# Sus scrofa Glucosamine-6-phosphate isomerase (GNPDA2)

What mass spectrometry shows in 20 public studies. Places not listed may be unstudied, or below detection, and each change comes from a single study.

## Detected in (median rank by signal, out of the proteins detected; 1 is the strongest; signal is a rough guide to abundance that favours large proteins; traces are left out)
artery  rank 520 of 2100 (1 study)
blood plasma  rank 570 of 1000 (1 study)
pituitary gland  rank 1500 of 6400 (1 study)
breast  rank 940 of 2200 (1 study)
lung  rank 1700 of 4600 (1 study)
caudate nucleus  rank 1900 of 5100 (1 study)
cerebral cortex  rank 1800 of 4600 (1 study)
fermented sausage (Sus scrofa with Lactococcus lactis)  rank 1200 of 1900 (1 study)
left atrium  rank 2100 of 5200 (1 study)
IPEC-J2 cells (Sus scrofa with Salmonella enterica)  rank 1400 of 2100 (1 study)
lung  rank 2000 of 4200 (2 studies, 1400 to 2500)
jejunum  rank 1800 of 3500 (1 study)
right atrium  rank 2300 of 5200 (1 study)
lung lower lobe  rank 1900 of 3200 (1 study)
right ventricle  rank 2500 of 5000 (1 study)
lung upper lobe  rank 1900 of 2900 (1 study)
longissimus dorsi muscle  rank 2600 of 5100 (1 study)
distal colon  rank 2000 of 3200 (1 study)
stomach pylorus  rank 2000 of 3000 (1 study)
left ventricle  rank 2700 of 5000 (1 study)
skeletal muscle  rank 2100 of 3000 (1 study)
duodenum  rank 2300 of 3500 (1 study)
liver  rank 3000 of 5600 (1 study)
kidney  rank 2300 of 3300 (1 study)
pancreatic ductal organoids  rank 3800 of 8300 (1 study)
anterior pituitary cells  rank 3600 of 6400 (1 study)
pancreas  rank 3800 of 6500 (2 studies, 3400 to 4100)

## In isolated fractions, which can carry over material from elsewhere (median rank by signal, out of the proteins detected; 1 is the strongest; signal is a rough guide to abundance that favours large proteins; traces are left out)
artery, decellularized extracellular matrix  rank 720 of 2400 (1 study)